## ycgJ Uncharacterized methyltransferase YcgJ, Bacillus subtilis

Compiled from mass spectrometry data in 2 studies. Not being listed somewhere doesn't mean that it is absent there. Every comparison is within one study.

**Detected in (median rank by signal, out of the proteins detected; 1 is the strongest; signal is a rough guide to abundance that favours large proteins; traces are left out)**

• pellicle biofilm	#1200 of 2500 (1 study)

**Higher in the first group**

• 3% ethanol (60 min) vs untreated, in stressosome deletion strain, in Bacillus subtilis PY79 cells with clean deletion of rsbRA-rsbS and all other stressosome components: quantified only in Deletion ethanol (n=3)
• 3% ethanol (60 min) vs untreated, in rsbRA/rsbS stop-codon strain, in Bacillus subtilis PY79 cells with stop codons in rsbRA and rsbS and deletion of other stressosome components: quantified only in Stop ethanol (n=3)
• 20 h vs 8 h of biofilm growth, in pellicle biofilm of Bacillus subtilis NCIB 3610: 180-fold (n=3)
• 32 h vs 8 h of biofilm growth, in pellicle biofilm of Bacillus subtilis NCIB 3610: 34-fold (n=3)